Ethanol phosphate

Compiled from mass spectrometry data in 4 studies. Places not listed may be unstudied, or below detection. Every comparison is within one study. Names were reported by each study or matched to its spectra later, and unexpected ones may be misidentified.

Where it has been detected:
* liver (Mus musculus)  2 studies
* blood plasma (Bos taurus)  1 study
* uterine fluid (Bos taurus)  1 study
* kidney (Mus musculus)  1 study
* lung (Mus musculus)  1 study
* blood plasma (Mus musculus)  1 study

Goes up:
* uterine fluid of Holstein dairy cows; cows with metritis vs matched cows without metritis, on the day of metritis diagnosis: 2.2-fold (n=52)